## RFC5 (Replication factor C subunit 5) in Saccharomyces cerevisiae [P38251]

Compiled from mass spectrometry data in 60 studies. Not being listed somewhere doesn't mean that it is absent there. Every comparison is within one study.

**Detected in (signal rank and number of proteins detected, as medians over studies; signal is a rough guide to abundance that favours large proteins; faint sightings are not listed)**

* cultured cells | rank 1500 of 3500 (51 studies, middle half 1300 to 2000)
* meiotic cells | rank 1300 of 2600 (1 study)

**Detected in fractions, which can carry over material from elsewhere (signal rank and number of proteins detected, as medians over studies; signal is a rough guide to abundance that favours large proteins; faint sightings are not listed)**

* cultured cells, 78,000 g pellet | rank 440 of 2800 (1 study)
* cultured cells, ribosomes | rank 540 of 1900 (1 study)
* cultured cells, vacuolar membrane | rank 720 of 2600 (1 study)
* cultured cells, 24,000 g pellet | rank 850 of 3400 (1 study)
* cultured cells, chromatin | rank 1100 of 4300 (2 studies, 1000 to 1200)
* cultured cells, mitochondria | rank 1200 of 4100 (1 study)

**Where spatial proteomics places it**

* nucleus | yeast cells
* ribosome (UniProt gives nucleus) | yeast cells

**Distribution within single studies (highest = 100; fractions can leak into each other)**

* fractions of cultured cells: 78,000 g pellet 100, 24,000 g pellet 49, 1,000 g pellet 38, 12,000 g pellet 37, down to cytosol 27

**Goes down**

* nitrogen limitation (C/N 30) vs carbon limitation, in Saccharomyces cerevisiae chemostat cultures at dilution rate 0.2 per hour: 1.4× (n=2)
* nitrogen limitation (C/N 50) vs carbon limitation, in Saccharomyces cerevisiae chemostat cultures at dilution rate 0.2 per hour: 1.6× (n=2)
* nitrogen limitation (C/N 115) vs carbon limitation, in Saccharomyces cerevisiae chemostat cultures at dilution rate 0.2 per hour: 1.7× (n=2)

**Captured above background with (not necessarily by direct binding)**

* Sgo1-6His-3Flag pull-down vs untagged control, in affinity purifications of Sgo1-6His-3Flag from Saccharomyces cerevisiae cells arrested in benomyl vs affinity purifications from Saccharomyces cerevisiae cells arrested in benomyl: quantified only in wild-type Sgo1 (n=3)
* GFP-Psf2 pull-down vs untagged control, S phase, in anti-GFP pull-downs from Saccharomyces cerevisiae cells: 2.6× (n=3)
* GFP-Psf2 pull-down vs untagged control, hydroxyurea-arrested S phase, in anti-GFP pull-downs from Saccharomyces cerevisiae cells: 2.4× (n=3)
* His-Hsc82 pull-down vs untagged strain pull-down, in cobalt-affinity pull-downs from UV-irradiated Saccharomyces cerevisiae W303 cells: 3.7× (n=3)

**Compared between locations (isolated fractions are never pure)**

* pellet vs supernatant fraction, unstressed, in high-speed sedimentation fractions of cross-linked lysate of Saccharomyces cerevisiae cells expressing Myc-tagged Tpk3: 2.9× higher (n=3)